Proteome of fasted wild-type mouse liver [1-434 of 4776]

Whole-tissue extracts were made from the livers of 9-week-old wild-type mice fasted for 20 hours, and the proteins were measured by TMT-labelled, fractionated LC-MS/MS. These animals were the non-diabetic controls for db/db mice, which lack a functional leptin receptor and develop obesity and type 2 diabetes. The study as a whole looked at how the liver regulates glucose and lipid metabolism.

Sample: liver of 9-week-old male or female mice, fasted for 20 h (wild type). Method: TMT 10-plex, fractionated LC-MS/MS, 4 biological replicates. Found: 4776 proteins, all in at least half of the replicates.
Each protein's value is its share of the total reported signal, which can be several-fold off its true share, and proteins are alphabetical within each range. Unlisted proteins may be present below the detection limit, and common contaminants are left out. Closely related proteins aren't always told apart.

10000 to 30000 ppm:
symbol	protein
Cps1	Carbamoyl-phosphate synthase [ammonia], mitochondrial

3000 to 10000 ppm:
symbol	name
Alb	Albumin
Aldh1l1	Cytosolic 10-formyltetrahydrofolate dehydrogenase
Aldob	Fructose-bisphosphate aldolase B
Ass1	Argininosuccinate synthase
Atp5f1a	ATP synthase F(1) complex subunit alpha, mitochondrial
Bhmt	Betaine--homocysteine S-methyltransferase 1
Hbb-bs	Beta-globin
Krt8	Keratin, type II cytoskeletal 8
Plec	Plectin
Rrbp1	Ribosome-binding protein 1

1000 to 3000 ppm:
symbol	description
Aars1	Alanine--tRNA ligase, cytoplasmic
Aass	Alpha-aminoadipic semialdehyde synthase, mitochondrial
Acaa2	3-ketoacyl-CoA thiolase, mitochondrial
Acads	Short-chain specific acyl-CoA dehydrogenase, mitochondrial
Acadvl	Very long-chain specific acyl-CoA dehydrogenase, mitochondrial
Acat1	Acetyl-CoA acetyltransferase, mitochondrial
Acly	ATP-citrate synthase
Aco1	Cytoplasmic aconitate hydratase
Aco2	Aconitate hydratase, mitochondrial
Acox1	Peroxisomal acyl-coenzyme A oxidase 1
Acsf2	Medium-chain acyl-CoA ligase ACSF2, mitochondrial
Acsl1	Long-chain-fatty-acid--CoA ligase 1
Actb	Actin, cytoplasmic 1
Actn4	Alpha-actinin-4
Adh1	Alcohol dehydrogenase 1
Agl	Glycogen debranching enzyme
Ahcy	Adenosylhomocysteinase
Akr1c6	Estradiol 17 beta-dehydrogenase 5
Aldh1a1	Aldehyde dehydrogenase 1A1
Aldh2	Aldehyde dehydrogenase, mitochondrial
Aldh4a1	Delta-1-pyrroline-5-carboxylate dehydrogenase, mitochondrial
Aldh6a1	Methylmalonate-semialdehyde/malonate-semialdehyde dehydrogenase [acylating], mitochondrial
Aldh7a1	Alpha-aminoadipic semialdehyde dehydrogenase
Aldh9a1	4-trimethylaminobutyraldehyde dehydrogenase
Anxa6	Annexin A6
Aox3	Aldehyde oxidase 3
Apoa1	Apolipoprotein A-I
Apob	Apolipoprotein B-100
Apoe	Apolipoprotein E
Arg1	Arginase-1
Asl	Argininosuccinate lyase
Atp1a1	Sodium/potassium-transporting ATPase subunit alpha-1
Atp5f1b	ATP synthase F(1) complex catalytic subunit beta, mitochondrial
C3	Complement C3
Ca3	Carbonic anhydrase 3
Calr	Calreticulin
Cat	Catalase
Cltc	Clathrin heavy chain 1
Col6a3	Collagen, type VI, alpha 3
Dmgdh	Dimethylglycine dehydrogenase, mitochondrial
Dpyd	Dihydropyrimidine dehydrogenase [NADP(+)]
Dsp	Desmoplakin
Dync1h1	Cytoplasmic dynein 1 heavy chain 1
Echs1	Enoyl-CoA hydratase, mitochondrial
Eef1a1	Elongation factor 1-alpha 1
Eef2	Elongation factor 2
Egfr	Epidermal growth factor receptor
Ehhadh	Peroxisomal bifunctional enzyme
Eif3a	Eukaryotic translation initiation factor 3 subunit A
Eno1	Alpha-enolase
Ephx2	Bifunctional epoxide hydrolase 2
Eprs1	Bifunctional glutamate/proline--tRNA ligase
Etfa	Electron transfer flavoprotein subunit alpha, mitochondrial
Etfb	Electron transfer flavoprotein subunit beta
Fabp1	Fatty acid-binding protein, liver
Fah	Fumarylacetoacetase
Fasn	Fatty acid synthase
Fbp1	Fructose-1,6-bisphosphatase 1
Flnb	Filamin-B
Gapdh	Glyceraldehyde-3-phosphate dehydrogenase
Glud1	Glutamate dehydrogenase 1, mitochondrial
Glul	Glutamine synthetase
Got1	Aspartate aminotransferase, cytoplasmic
Got2	Aspartate aminotransferase, mitochondrial
Gpd1	Glycerol-3-phosphate dehydrogenase [NAD(+)], cytoplasmic
Gsta3	Glutathione S-transferase A3
Gstm1	Glutathione S-transferase Mu 1
Gstp1	Glutathione S-transferase P 1
H2bc18	Histone H2B type 2-B
Haao	3-hydroxyanthranilate 3,4-dioxygenase
Hadha	Trifunctional enzyme subunit alpha, mitochondrial
Hadhb	Trifunctional enzyme subunit beta, mitochondrial
Hba	Hemoglobin subunit alpha
Hdlbp	Vigilin
Hgd	Homogentisate 1,2-dioxygenase
Hmgcs2	Hydroxymethylglutaryl-CoA synthase, mitochondrial
Hnrnpa2b1	Heterogeneous nuclear ribonucleoproteins A2/B1
Hnrnpm	Heterogeneous nuclear ribonucleoprotein M
Hpd	4-hydroxyphenylpyruvate dioxygenase
Hsd17b4	Peroxisomal multifunctional enzyme type 2
Hsp90aa1	Heat shock protein HSP 90-alpha
Hsp90ab1	Heat shock protein HSP 90-beta
Hsp90b1	Endoplasmin
Hspa4	Heat shock 70 kDa protein 4
Hspa5	Endoplasmic reticulum chaperone BiP
Hspa8	Heat shock cognate 71 kDa protein
Hspa9	Stress-70 protein, mitochondrial
Hspd1	60 kDa heat shock protein, mitochondrial
Hspg2	Basement membrane-specific heparan sulfate proteoglycan core protein
Idh1	Isocitrate dehydrogenase [NADP] cytoplasmic
Immt	MICOS complex subunit Mic60
Iqgap2	Ras GTPase-activating-like protein IQGAP2
Krt18	Keratin, type I cytoskeletal 18
Lap3	Cytosol aminopeptidase
Ldha	L-lactate dehydrogenase A chain
Lmna	Prelamin-A/C
Lrp1	Prolow-density lipoprotein receptor-related protein 1
Lrpprc	Leucine-rich PPR motif-containing protein, mitochondrial
Mat1a	S-adenosylmethionine synthase isoform type-1
Mdh1	Malate dehydrogenase, cytoplasmic
Mdh2	Malate dehydrogenase, mitochondrial
Mthfd1	C-1-tetrahydrofolate synthase, cytoplasmic
Mttp	Microsomal triglyceride transfer protein large subunit
Mug1	Murinoglobulin-1
Myh9	Myosin-9
Ncl	Nucleolin
Oplah	5-oxoprolinase
Otc	Ornithine transcarbamylase, mitochondrial
P4hb	Protein disulfide-isomerase
Pabpc1	Polyadenylate-binding protein 1
Pc	Pyruvate carboxylase, mitochondrial
Pcca	Propionyl-CoA carboxylase alpha chain, mitochondrial
Pck1	Phosphoenolpyruvate carboxykinase, cytosolic [GTP]
Pdia3	Protein disulfide-isomerase A3
Pdia4	Protein disulfide-isomerase A4
Pgk1	Phosphoglycerate kinase 1
Pgm1	Phosphoglucomutase-1
Plin2	Perilipin-2
Por	NADPH--cytochrome P450 reductase
Ppia	Peptidyl-prolyl cis-trans isomerase A
Prdx1	Peroxiredoxin-1
Pygl	Glycogen phosphorylase, liver form
Rdx	Radixin
Rgn	Regucalcin
Rpn1	Dolichyl-diphosphooligosaccharide--protein glycosyltransferase subunit 1
Rps19	Small ribosomal subunit protein eS19
Rps3a	Small ribosomal subunit protein eS1
Sardh	Sarcosine dehydrogenase, mitochondrial
Scp2	Sterol carrier protein 2
Sdha	Succinate dehydrogenase [ubiquinone] flavoprotein subunit, mitochondrial
Selenbp2	Selenium-binding protein 2
Shmt2	Serine hydroxymethyltransferase, mitochondrial
Slc25a5	ADP/ATP translocase 2
Snd1	Staphylococcal nuclease domain-containing protein 1
Sord	Sorbitol dehydrogenase
Sptan1	Spectrin alpha chain, non-erythrocytic 1
Sptbn1	Spectrin beta chain, non-erythrocytic 1
Sptbn2	Spectrin beta chain
Suclg2	Succinate--CoA ligase [GDP-forming] subunit beta, mitochondrial
Tf	Serotransferrin
Tkfc	Triokinase/FMN cyclase
Tkt	Transketolase
Tln1	Talin-1
Tuba1a	Tubulin alpha-1A chain
Tubb4b	Tubulin beta-4B chain
Uba1	Ubiquitin-like modifier-activating enzyme 1
Uox	Uricase
Uroc1	Urocanate hydratase
Vcl	Vinculin
Vcp	Transitional endoplasmic reticulum ATPase
Vim	Vimentin
Vwa8	von Willebrand factor A domain-containing protein 8

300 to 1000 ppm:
gene	name
Aadac	Arylacetamide deacetylase
Abat	4-aminobutyrate aminotransferase, mitochondrial
Abcb11	Bile salt export pump
Abcd3	ATP-binding cassette sub-family D member 3
Acaa1b	3-ketoacyl-CoA thiolase B, peroxisomal
Acaca	Acetyl-CoA carboxylase 1
Acad10	Acyl-CoA dehydrogenase family member 10
Acad11	Acyl-CoA dehydrogenase family member 11
Acadl	Long-chain specific acyl-CoA dehydrogenase, mitochondrial
Acadm	Medium-chain specific acyl-CoA dehydrogenase, mitochondrial
Acat3	Acetyl-Coenzyme A acetyltransferase 3
Acox2	Peroxisomal acyl-coenzyme A oxidase 2
Acsl5	Long-chain-fatty-acid--CoA ligase 5
Acsm1	Acyl-coenzyme A synthetase ACSM1, mitochondrial
Adh5	Alcohol dehydrogenase class-3
Adk	Adenosine kinase
Agxt2	Alanine--glyoxylate aminotransferase 2, mitochondrial
Aifm1	Apoptosis-inducing factor 1, mitochondrial
Ak2	Adenylate kinase 2, mitochondrial
Ak3	GTP:AMP phosphotransferase AK3, mitochondrial
Akr1a1	Aldo-keto reductase family 1 member A1
Akr1c13	Aldo-keto reductase family 1 member C13
Akr7a2	Aflatoxin B1 aldehyde reductase member 2
Alad	Delta-aminolevulinic acid dehydratase
Aldh1b1	Aldehyde dehydrogenase X, mitochondrial
Aldh3a2	Aldehyde dehydrogenase family 3 member A2
Aldh5a1	Succinate-semialdehyde dehydrogenase, mitochondrial
Aldh8a1	2-aminomuconic semialdehyde dehydrogenase
Aldoa	Fructose-bisphosphate aldolase A
Amdhd1	Probable imidazolonepropionase
Anxa5	Annexin A5
Anxa7	Annexin A7
Ap2a2	AP-2 complex subunit alpha-2
Ap2b1	AP-2 complex subunit beta
Apoa4	Apolipoprotein A-IV
Atad3a	ATPase family AAA domain-containing protein 3A
Atp11c	Phospholipid-transporting ATPase 11C
Atp2a2	Sarcoplasmic/endoplasmic reticulum calcium ATPase 2
Atp5f1c	ATP synthase F(1) complex subunit gamma, mitochondrial
Atp5pb	ATP synthase peripheral stalk subunit b, mitochondrial
Atp5po	ATP synthase peripheral stalk subunit OSCP, mitochondrial
Bckdha	2-oxoisovalerate dehydrogenase subunit alpha, mitochondrial
Bdh1	D-beta-hydroxybutyrate dehydrogenase, mitochondrial
Bphl	Serine hydrolase BPHL
C4b	Complement C4-B
Canx	Calnexin
Cap1	Adenylyl cyclase-associated protein 1
Cbr1	Carbonyl reductase [NADPH] 1
Cbs	Cystathionine beta-synthase
Cct2	T-complex protein 1 subunit beta
Cct3	T-complex protein 1 subunit gamma
Cct4	T-complex protein 1 subunit delta
Cct5	T-complex protein 1 subunit epsilon
Cct7	T-complex protein 1 subunit eta
Cct8	T-complex protein 1 subunit theta
Ces1d	Carboxylesterase 1D
Ces1f	Carboxylesterase 1F
Ces3b	Carboxylesterase 3B
Cfh	Complement factor H
Cfl1	Cofilin-1
Chdh	Choline dehydrogenase, mitochondrial
Cluh	Clustered mitochondria protein homolog
Copa	Coatomer subunit alpha
Copb2	Coatomer subunit beta'
Cox4i1	Cytochrome c oxidase subunit 4 isoform 1, mitochondrial
Cpox	Oxygen-dependent coproporphyrinogen-III oxidase, mitochondrial
Cpt1a	Carnitine O-palmitoyltransferase 1, liver isoform
Cpt2	Carnitine O-palmitoyltransferase 2, mitochondrial
Crot	Peroxisomal carnitine O-octanoyltransferase
Cs	Citrate synthase, mitochondrial
Csad	Cysteine sulfinic acid decarboxylase
Cth	Cystathionine gamma-lyase
Ctnnb1	Catenin beta-1
Ctnnd1	Catenin delta-1
Cttn	Src substrate cortactin
Cyp1a2	Cytochrome P450 1A2
Cyp2a12	Cytochrome P450 2A12
Cyp2c50	Cytochrome P450 2C50
Cyp2d26	Cytochrome P450 2D26
Cyp2e1	Cytochrome P450 2E1
Cyp2f2	Cytochrome P450 2F2
Cyp4a10	Cytochrome P450 4A10
Cyp4a14	Cytochrome P450 4A14
Cyp8b1	7-alpha-hydroxycholest-4-en-3-one 12-alpha-hydroxylase
Dars1	Aspartate--tRNA ligase, cytoplasmic
Dbt	Lipoamide acyltransferase component of branched-chain alpha-keto acid dehydrogenase complex, mitochondrial
Ddb1	DNA damage-binding protein 1
Ddx1	ATP-dependent RNA helicase DDX1
Ddx3x	ATP-dependent RNA helicase DDX3X
Ddx5	Probable ATP-dependent RNA helicase DDX5
Decr1	2,4-dienoyl-CoA reductase [(3E)-enoyl-CoA-producing], mitochondrial
Dhdh	Trans-1,2-dihydrobenzene-1,2-diol dehydrogenase
Dhx9	ATP-dependent RNA helicase A
Dld	Dihydrolipoyl dehydrogenase, mitochondrial
Dlst	Dihydrolipoyllysine-residue succinyltransferase component of 2-oxoglutarate dehydrogenase complex, mitochondrial
Dpp4	Dipeptidyl peptidase 4
Dpys	Dihydropyrimidinase
Ech1	Delta(3,5)-Delta(2,4)-dienoyl-CoA isomerase, mitochondrial
Eea1	Early endosome antigen 1
Eef1d	Elongation factor 1-delta
Eif4a1	Eukaryotic initiation factor 4A-I
Eif4b	Eukaryotic translation initiation factor 4B
Eif4g1	Eukaryotic translation initiation factor 4 gamma 1
Ephx1	Epoxide hydrolase 1
Eppk1	Epiplakin
Etfdh	Electron transfer flavoprotein-ubiquinone oxidoreductase, mitochondrial
Fdx1	Adrenodoxin, mitochondrial
Fga	Fibrinogen alpha chain
Fgb	Fibrinogen beta chain
Fh	Fumarate hydratase, mitochondrial
Flna	Filamin-A
Fmo1	Flavin-containing monooxygenase 1
Fmo5	Flavin-containing monooxygenase 5
Fn1	Fibronectin
Ftcd	Formimidoyltransferase-cyclodeaminase
Ganab	Neutral alpha-glucosidase AB
Gc	Vitamin D-binding protein
Gcdh	Glutaryl-CoA dehydrogenase, mitochondrial
Gdi2	Rab GDP dissociation inhibitor beta
Gk	Glycerol kinase
Gldc	Glycine dehydrogenase (decarboxylating), mitochondrial
Gls2	Glutaminase liver isoform, mitochondrial
Glyat	Glycine N-acyltransferase
Gm4952	Glycine N-acyltransferase-like protein
Gm7324	Predicted gene 7324
Gnmt	Glycine N-methyltransferase
Gpd2	Glycerol-3-phosphate dehydrogenase, mitochondrial
Gpi	Glucose-6-phosphate isomerase
Gpt	Alanine aminotransferase 1
Gpt2	Alanine aminotransferase 2
Gpx1	Glutathione peroxidase 1
Gss	Glutathione synthetase
Gstm3	Glutathione S-transferase Mu 3
Gstz1	Maleylacetoacetate isomerase
H2-K1	H-2 class I histocompatibility antigen, K-B alpha chain
H6pd	GDH/6PGL endoplasmic bifunctional protein
Hacl1	2-hydroxyacyl-CoA lyase 1
Hadh	Hydroxyacyl-coenzyme A dehydrogenase, mitochondrial
Hal	Histidine ammonia-lyase
Hibch	3-hydroxyisobutyryl-CoA hydrolase, mitochondrial
Hmgcl	Hydroxymethylglutaryl-CoA lyase, mitochondrial
Hnrnpa3	Heterogeneous nuclear ribonucleoprotein A3
Hnrnpc	Heterogeneous nuclear ribonucleoproteins C1/C2
Hnrnpk	Heterogeneous nuclear ribonucleoprotein K
Hnrnpl	Heterogeneous nuclear ribonucleoprotein L
Hnrnpu	Heterogeneous nuclear ribonucleoprotein U
Hsd11b1	11-beta-hydroxysteroid dehydrogenase 1
Hsd3b5	NADPH-dependent 3-keto-steroid reductase Hsd3b5
Hspe1	10 kDa heat shock protein, mitochondrial
Hyou1	Hypoxia up-regulated protein 1
Idh2	Isocitrate dehydrogenase [NADP], mitochondrial
Idh3a	Isocitrate dehydrogenase [NAD] subunit alpha, mitochondrial
Ivd	Isovaleryl-CoA dehydrogenase, mitochondrial
Kars1	Lysine--tRNA ligase
Khsrp	Far upstream element-binding protein 2
Kif13b	Kinesin family member 13B
Kyat3	Kynurenine--oxoglutarate transaminase 3
Lars1	Leucine--tRNA ligase, cytoplasmic
Ldhd	Probable D-lactate dehydrogenase, mitochondrial
Lima1	LIM domain and actin-binding protein 1
Lmnb1	Lamin-B1
Lmnb2	Lamin-B2
Lonp1	Lon protease homolog, mitochondrial
Lta4h	Leukotriene A-4 hydrolase
Macf1	Microtubule-actin cross-linking factor 1, isoforms 1/2/3/4
Maob	Amine oxidase [flavin-containing] B
Mccc1	Methylcrotonoyl-CoA carboxylase subunit alpha, mitochondrial
Mccc2	Methylcrotonoyl-CoA carboxylase beta chain, mitochondrial
Me1	NADP-dependent malic enzyme
Mgst1	Microsomal glutathione S-transferase 1
Mia3	Transport and Golgi organization protein 1 homolog
Mmut	Methylmalonyl-CoA mutase, mitochondrial
Mrc1	Macrophage mannose receptor 1
Msn	Moesin
Mtarc2	Mitochondrial amidoxime reducing component 2
Mup22	Major urinary protein 1
Mvp	Major vault protein
Myo1b	Unconventional myosin-Ib
Nadk2	NAD kinase 2, mitochondrial
Ndufs1	NADH-ubiquinone oxidoreductase 75 kDa subunit, mitochondrial
Ndufv1	NADH dehydrogenase [ubiquinone] flavoprotein 1, mitochondrial
Nherf1	Na(+)/H(+) exchange regulatory cofactor NHE-RF1
Nit2	Omega-amidase NIT2
Nnt	NAD(P) transhydrogenase, mitochondrial
Oat	Ornithine aminotransferase, mitochondrial
Ogdh	2-oxoglutarate dehydrogenase complex component E1
Opa1	Dynamin-like GTPase OPA1, mitochondrial
Pah	Phenylalanine-4-hydroxylase
Papss2	Bifunctional 3'-phosphoadenosine 5'-phosphosulfate synthase 2
Park7	Parkinson disease protein 7 homolog
Pbld1	Phenazine biosynthesis-like domain-containing protein 1
Pcbp1	Poly(rC)-binding protein 1
Pccb	Propionyl-CoA carboxylase beta chain, mitochondrial
Pdcd6ip	Programmed cell death 6-interacting protein
Pdha1	Pyruvate dehydrogenase E1 component subunit alpha, somatic form, mitochondrial
Pdia5	Protein disulfide-isomerase A5
Pdia6	Protein disulfide-isomerase A6
Pdzk1	Na(+)/H(+) exchange regulatory cofactor NHE-RF3
Pfn1	Profilin-1
Phb2	Prohibitin-2
Phyh	Phytanoyl-CoA dioxygenase, peroxisomal
Pklr	Pyruvate kinase PKLR
Plg	Plasminogen
Pls3	Plastin-3
Ppa1	Inorganic pyrophosphatase
Ppib	Peptidyl-prolyl cis-trans isomerase B
Ppp2r1a	Serine/threonine-protein phosphatase 2A 65 kDa regulatory subunit A alpha isoform
Prdx6	Peroxiredoxin-6
Prodh	Proline dehydrogenase 1, mitochondrial
Psma6	Proteasome subunit alpha type-6
Psmc2	26S proteasome regulatory subunit 7
Psmd2	26S proteasome non-ATPase regulatory subunit 2
Ptbp1	Polypyrimidine tract-binding protein 1
Pzp	Pregnancy zone protein
Rack1	Small ribosomal subunit protein RACK1
Ranbp2	E3 SUMO-protein ligase RanBP2
Rdh7	Retinol dehydrogenase 7
Rida	2-iminobutanoate/2-iminopropanoate deaminase
Rpl10	Large ribosomal subunit protein uL16
Rpl3	Large ribosomal subunit protein uL3
Rpl30	Large ribosomal subunit protein eL30
Rpl4	Large ribosomal subunit protein uL4
Rpl5	Large ribosomal subunit protein uL18
Rplp0	Large ribosomal subunit protein uL10
Rps27a	Ubiquitin-ribosomal protein eS31 fusion protein
Rps3	Small ribosomal subunit protein uS3
Rps4x	Small ribosomal subunit protein eS4
Sdhb	Succinate dehydrogenase [ubiquinone] iron-sulfur subunit, mitochondrial
Sec14l2	SEC14-like protein 2
Sec31a	Protein transport protein Sec31A
Serpina1d	Alpha-1-antitrypsin 1-4
Sfpq	Splicing factor, proline- and glutamine-rich
Shmt1	Serine hydroxymethyltransferase, cytosolic
Slc25a13	Electrogenic aspartate/glutamate antiporter SLC25A13, mitochondrial
Slc27a2	Long-chain fatty acid transport protein 2
Slc27a5	Long-chain fatty acid transport protein 5
Smc1a	Structural maintenance of chromosomes protein 1A
Srp72	Signal recognition particle subunit SRP72
St13	Hsc70-interacting protein
Stard10	START domain-containing protein 10
Stip1	Stress-induced-phosphoprotein 1
Sucla2	Succinate--CoA ligase [ADP-forming] subunit beta, mitochondrial
Taldo1	Transaldolase
Tars1	Threonine--tRNA ligase 1, cytoplasmic
Tcp1	T-complex protein 1 subunit alpha
Tgm2	Protein-glutamine gamma-glutamyltransferase 2
Tln2	Talin-2
Tomm70	Mitochondrial import receptor subunit TOM70
Tpi1	Triosephosphate isomerase
Tpm3-rs7	Tropomyosin 3, related sequence 7
Tpp2	Tripeptidyl-peptidase 2
Tpr	Nucleoprotein TPR
Trap1	Heat shock protein 75 kDa, mitochondrial
Tst	Thiosulfate sulfurtransferase
Ttc38	Tetratricopeptide repeat protein 38
Tufm	Elongation factor Tu, mitochondrial
Ugdh	UDP-glucose 6-dehydrogenase
Uggt1	UDP-glucose:glycoprotein glucosyltransferase 1
Ugp2	UTP--glucose-1-phosphate uridylyltransferase
Ugt1a9	UDP-glucuronosyltransferase 1A9
Ugt2b1	UDP-glucuronosyltransferase
Uqcrc1	Cytochrome b-c1 complex subunit 1, mitochondrial
Uqcrc2	Cytochrome b-c1 complex subunit 2, mitochondrial
Uso1	General vesicular transport factor p115
Utrn	Utrophin
Vars1	Valine--tRNA ligase
Vdac1	Non-selective voltage-gated ion channel VDAC1
Xdh	Xanthine dehydrogenase/oxidase
Ywhae	14-3-3 protein epsilon
Ywhag	14-3-3 protein gamma
Ywhaz	14-3-3 protein zeta/delta

The mitochondrial urea-cycle enzyme carbamoyl-phosphate synthase 1 leads the list, and argininosuccinate synthase, ornithine transcarbamylase, betaine–homocysteine methyltransferase and aldolase B are also near the top, as expected for hepatocytes. Enzymes of mitochondrial and peroxisomal fatty-acid oxidation (Hadha, Acaa2, Acox1, Ehhadh) rank highly, as does the ketogenic enzyme Hmgcs2. Beta-globin and serum proteins such as albumin and complement C3 partly reflect blood held in the tissue.